Title: Metabolite changes in mouse MEL cells after one day at reduced folic acid

Mouse erythroleukemia (MEL) cells were switched from 2,000 nM to 100 nM folic acid for one day and compared with cells kept at 2,000 nM. Polar metabolites were measured by targeted HILIC LC-MS. Folate cofactors are needed by thymidylate synthase, which converts dUMP to dTMP, and by two transformylases of purine synthesis, which act on GAR and AICAR.

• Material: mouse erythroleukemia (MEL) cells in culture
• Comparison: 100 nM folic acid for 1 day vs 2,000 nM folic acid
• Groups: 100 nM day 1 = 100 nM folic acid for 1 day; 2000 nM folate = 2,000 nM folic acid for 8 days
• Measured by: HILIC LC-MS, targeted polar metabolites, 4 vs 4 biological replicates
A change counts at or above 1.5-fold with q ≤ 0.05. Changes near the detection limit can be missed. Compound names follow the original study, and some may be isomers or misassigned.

Of 136 compounds tested, 7 were higher and 3 lower in “100 nM day 1” than in “2000 nM folate”.

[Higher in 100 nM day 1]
molecule	factor	consistent replicates	q
dUMP	3.6×	4/4	6e-05
AICAR	2.2×	4/4	6e-05
Cystine	2.2×	4/4	0.002
PRPP	1.9×	4/4	0.0009
Choline	1.9×	4/4	0.0008
Glycineamide ribonucleotide	1.7×	4/4	0.002
Glucose	1.7×	4/4	0.003

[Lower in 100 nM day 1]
molecule	factor	consistent replicates	q
Hypotaurine	2.4×	4/4	0.01
CAR 3:0	2×	4/4	0.0008
Argininosuccinic acid	1.5×	4/4	0.02

After a single day, the rises include substrates of folate-dependent enzymes: dUMP (the largest), AICAR and glycineamide ribonucleotide. PRPP, the starting substrate of purine synthesis, also rises. The response is still small at this point.